Nuclei-enriched inflorescence extracts of Arabidopsis thaliana ap1-11 plants expressing tetramerization-deficient versus wild-type AP1-GFP

AP1 is a MADS-domain transcription factor that directs floral meristem identity. Like other floral MADS proteins, it forms tetrameric complexes through its keratin-like (K) domain. Plants of the ap1-11 mutant background carried GFP-tagged genomic AP1 in two forms: one lacking exons 5 and 6, which removes part of the K domain and impairs tetramerization, and an unaltered wild-type form. Nuclei-enriched soluble extracts of their inflorescences were compared.

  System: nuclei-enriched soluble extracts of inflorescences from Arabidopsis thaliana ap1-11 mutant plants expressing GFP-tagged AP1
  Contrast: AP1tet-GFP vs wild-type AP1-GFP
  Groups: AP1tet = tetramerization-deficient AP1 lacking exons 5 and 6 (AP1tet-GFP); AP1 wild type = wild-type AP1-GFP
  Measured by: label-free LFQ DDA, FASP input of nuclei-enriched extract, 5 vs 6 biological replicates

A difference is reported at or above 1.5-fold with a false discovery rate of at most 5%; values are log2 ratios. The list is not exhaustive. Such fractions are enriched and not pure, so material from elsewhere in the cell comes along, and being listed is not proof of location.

Of 3194 proteins compared, 1 was higher and 2 lower in “AP1tet” than in “AP1 wild type”.

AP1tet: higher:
{"Gene": "HDT3", "Protein": "Histone deacetylase HDT3", "Log2 ratio": "+1.1", "Same direction in": "5/5"}

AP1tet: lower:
{"Symbol": "BDX", "Name": "Protein BIIDXI", "Log2 ratio": -1.1, "Same direction in": "5/5"}
{"Symbol": "NDPK3", "Name": "Nucleoside diphosphate kinase III, chloroplastic/mitochondrial", "Log2 ratio": -1.0, "Same direction in": "5/5"}

The extracts are almost unchanged overall. The histone deacetylase HDT3 is about twofold higher with the tetramerization-deficient AP1, while BIIDXI and the organellar nucleoside diphosphate kinase NDPK3 are about twofold lower. The two forms were introduced as independent transgenic lines, so small differences could also reflect the lines themselves.